## Serum lipids of demyelinating Plp1-iCKO-Myrf mice fed Sob-AM2 or control chow, 18 weeks after tamoxifen

In Plp1-iCKO-Myrf mice, tamoxifen activates Cre in mature oligodendrocytes and deletes Myrf, a transcription factor needed to maintain myelin. Myelin is then lost, with motor deficits, and later partly rebuilt. Sob-AM2 is a brain-penetrating prodrug of sobetirome, a thyroid hormone receptor agonist studied as a remyelination therapy. Here Cre-positive mice received chow containing Sob-AM2 or plain chow from two weeks after tamoxifen, and their serum lipids were compared 18 weeks after tamoxifen.

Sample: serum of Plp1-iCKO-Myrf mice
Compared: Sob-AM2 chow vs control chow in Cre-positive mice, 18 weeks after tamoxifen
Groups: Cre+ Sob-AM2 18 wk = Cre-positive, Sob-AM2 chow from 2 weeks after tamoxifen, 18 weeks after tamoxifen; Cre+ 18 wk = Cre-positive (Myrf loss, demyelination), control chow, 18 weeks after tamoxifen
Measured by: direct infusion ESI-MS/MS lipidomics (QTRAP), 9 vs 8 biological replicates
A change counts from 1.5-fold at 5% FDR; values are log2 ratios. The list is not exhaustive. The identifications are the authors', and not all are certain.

Of 194 compounds tested, 15 were higher and 19 lower in “Cre+ Sob-AM2 18 wk” than in “Cre+ 18 wk”.

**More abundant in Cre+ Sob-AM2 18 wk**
SM 18:1;O2/18:0: +1.4, 8/9 agree; LPC 16:1: +1.4, 9/9 agree; LPC 18:1: +1.2, 9/9 agree; LPC 20:4: +1.2, 9/9 agree; LPC 18:3: +1.2, 9/9 agree; PC 34:1: +1.0, 9/9 agree; PC 38:4: +1.0, 9/9 agree; LPC 22:5: +0.9, 9/9 agree; PE 36:4: +0.8, 9/9 agree.
PC 36:1: +0.8, 8/9 agree; PC 32:1: +0.8, 9/9 agree; SM 18:1;O2/18:1: +0.7, 8/9 agree; LPE 16:0: +0.7, 8/9 agree; PE O-40:4: +0.6, 9/9 agree; PC 36:4: +0.6, 9/9 agree.

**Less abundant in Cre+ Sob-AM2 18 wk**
PI 36:5: -3.7, 5/5 agree; PI 40:5: -2.9, 9/9 agree; PI 40:4: -2.6, 8/8 agree; PI 38:6: -2.5, 9/9 agree; PI 40:6: -2.2, 9/9 agree; PC 42:6: -2.1, 9/9 agree; PE 38:1: -1.9, 7/7 agree; PC 42:7: -1.8, 8/8 agree; PS 40:6: -1.7, 7/9 agree; LPC 20:5: -1.5, 9/9 agree; PI 38:5: -1.4, 9/9 agree; PI 36:3: -1.3, 9/9 agree; PC 36:5: -1.2, 9/9 agree; PC 36:6: -1.2, 9/9 agree; PC O-40:2: -0.9, 9/9 agree; PE O-38:5: -0.8, 9/9 agree; PI 36:4: -0.8, 9/9 agree; PI 36:2: -0.8, 9/9 agree; SM 18:1;O2/24:0: -0.7, 9/9 agree.

Several lysophosphatidylcholines (16:1, 18:1, 18:3, 20:4, 22:5) and common phosphatidylcholines such as PC 34:1 and 38:4 rise with the drug. Polyunsaturated phosphatidylinositols (PI 36:5, 38:6, 40:4 to 40:6) and very-long-chain phosphatidylcholines fall. Thyroid hormone receptor agonists act strongly on liver lipid and lipoprotein metabolism, so these serum shifts may reflect systemic drug action rather than changes in the nervous system.